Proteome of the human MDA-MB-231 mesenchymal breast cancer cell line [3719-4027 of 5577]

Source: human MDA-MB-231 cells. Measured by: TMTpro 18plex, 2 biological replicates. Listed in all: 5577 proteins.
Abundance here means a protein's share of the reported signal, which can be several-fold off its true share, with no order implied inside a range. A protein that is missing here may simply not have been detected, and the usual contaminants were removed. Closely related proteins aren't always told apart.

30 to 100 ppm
- AAGAB
- ABCB6
- ABHD16A
- ABLIM3
- ABRAXAS2
- ACTBL2
- AHDC1
- AIF1L
- AKAP1
- AKT3
- ALOX15B
- ANKS1A
- ANXA8
- ARB2A
- ARHGAP21
- ARHGEF11
- ARID1B
- ARID2
- ARIH1
- ASCC1
- ASDURF
- ATG4A
- ATG4B
- BAG1
- BAG4
- BAP1
- BCAP29
- BCAS3
- BIRC5
- BLOC1S1
- BNIP2
- C2CD2L
- C8orf82
- CAMSAP3
- CARHSP1
- CASP10
- CCDC134
- CD109
- CD320
- CDCA5
- CDK8
- CENPN
- CEP131
- CEP44
- CGN
- CHD7
- CHML
- CIAO3
- CLEC16A
- CLMN
- CLPTM1
- CLTB
- CNNM4
- CNPY3
- COG6
- COL8A1
- COMMD8
- COX5A
- COX7C
- CREBBP
- CROT
- CTDP1
- CWC15
- CZIB
- DAD1
- DAXX
- DAZAP1
- DCAF10
- DCAF7
- DDB2
- DHRS7
- DHX34
- DIP2A
- DNA2
- DPYD
- DUS3L
- DYNLL1
- DYRK1A
- EI24
- EML2
- ENDOD1
- EPS8
- ERCC4
- ERG28
- ETHE1
- EXD2
- EXOC6
- EXOSC4
- F11R
- FAM120C
- FAM136A
- FAM162A
- FAR1
- FBXO28
- FER
- FMNL2
- FMR1
- FNBP1L
- FNDC3A
- FPGT
- FUCA1
- GALNT10
- GALNT3
- GK
- GLA
- GLTP
- GMPR2
- GNA15
- GNAI2
- GNPDA2
- GPR107
- GRAMD4
- GRK2
- H3C15
- HDHD2
- HERC1
- HIBCH
- HOMER3
- HUS1
- IFT25
- INIP
- INTS2
- ISCU
- IWS1
- JMJD6
- KIAA1671
- KIF15
- KIF18A
- KIF3A
- KIN
- KNSTRN
- LAMA5
- LANCL1
- LEO1
- LGMN
- LIMK2
- LMF2
- LPIN1
- LRP10
- LSM14B
- LSM6
- LYPLA1
- LYSMD2
- MAD1L1
- MADD
- MAFF
- MAFG
- MALT1
- MAN2C1
- MARF1
- MB21D2
- MBOAT7
- MED12
- METAP1
- METTL15
- METTL2B
- MFSD5
- MGST1
- MICALL2
- MID1IP1
- MIEF1
- MOCS2
- MRM3
- MRPL23
- MRPL24
- MRPL30
- MRPL50
- MRPS28
- MT-ND4
- MTG1
- MTMR3
- MTRR
- MTX1
- MYD88
- NBN
- NCAM2
- NDST1
- NDUFA5
- NDUFA6
- NDUFB3
- NECTIN2
- NEDD8
- NENF
- NEU1
- NFIA
- NHSL1
- NKTR
- NPAT
- NR2F2
- NRM
- NSD1
- NSRP1
- NSUN6
- NUDT19
- PAPOLG
- PARG
- PCYOX1L
- PDP1
- PFDN4
- PI4K2B
- PIGG
- PLCH1
- PLEKHA5
- PLEKHF2
- PMM2
- PNKP
- PNPLA6
- POLR1D
- POLR3B
- POLR3F
- PPP2R5C
- PPP4R3B
- PTAR1
- PUS1
- PYCR3
- QPRT
- RAB31
- RABEP1
- RABL3
- RASSF7
- RBBP8NL
- RBBP9
- RBL1
- RBM18
- RCC1L
- RCOR3
- RFT1
- RGL2
- RHOC
- RMND1
- RNF113A
- RNF114
- RNF169
- RNF31
- RPF1
- RRAGB
- RREB1
- RSRC2
- RTKN
- RTL8C
- SATB2
- SCML2
- SDHAF2
- SDHC
- SEC62
- SERINC1
- SF3B6
- SFXN3
- SGSM3
- SH3BP1
- SHANK2
- SLC30A1
- SLC38A1
- SLC5A6
- SLC7A1
- SMG9
- SNF8
- SNIP1
- SNX4
- SORL1
- SPG21
- SREBF1
- SREK1
- SRSF4
- STEAP3
- SUDS3
- SUMO1
- SYNE3
- SYNJ2BP
- TAF5L
- TCIRG1
- TECPR2
- TIMM50
- TMCC3
- TMED9
- TMEM164
- TMEM167B
- TOMM20
- TOR1A
- TPM1
- TRA2A
- TRADD
- TRIP6
- TRMT112
- TSEN2
- TSR2
- TSR3
- TTC38
- TTC39C
- UBIAD1
- UBL5
- UBXN4
- USP25
- VKORC1L1
- VPS26B
- VPS35L
- WARS2
- WASL
- WDR59
- WDR72
- WIPF2
- XPR1
- YTHDF3
- ZC2HC1A
- ZFX
- ZHX1
- ZNF827
- ZNF830
- ZWILCH